## CXCL11, C-X-C motif chemokine 11, Homo sapiens [O14625]

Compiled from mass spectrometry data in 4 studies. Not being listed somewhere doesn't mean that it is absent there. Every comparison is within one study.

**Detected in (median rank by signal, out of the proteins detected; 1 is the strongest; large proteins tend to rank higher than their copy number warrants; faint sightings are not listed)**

• brain endothelial cells; no. 2200 of 8500 (1 study)
• cardiac endothelial cells; no. 2300 of 8400 (1 study)
• liver endothelial cells; no. 2800 of 8400 (1 study)
• lung endothelial cells; no. 3400 of 8500 (1 study)
• blood outgrowth endothelial cells; no. 5700 of 8300 (1 study)

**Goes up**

• nsp15 H235A EndoU mutant vs wild-type SARS-CoV-2 (72 h), in human stem cell-derived lung alveolar type II epithelial cells: quantified only in H235A 72h (n=3)
• nsp15 K290A EndoU mutant vs wild-type SARS-CoV-2 (72 h), in human stem cell-derived lung alveolar type II epithelial cells: quantified only in K290A 72h (n=3)
• TNFa-mix vs untreated, in human Caco-2 cells: quantified only in TNFa-mix (n=6)
• HSV-1 infection 36 h vs 0 h, in human gingival fibroblasts cultured in vitro: quantified only in 36 h (n=3)
• HSV-1 infection 48 h vs 0 h, in human gingival fibroblasts cultured in vitro: quantified only in 48 h (n=3)
• HSV-1 infection 72 h vs 0 h, in human gingival fibroblasts cultured in vitro: quantified only in 72 h (n=3)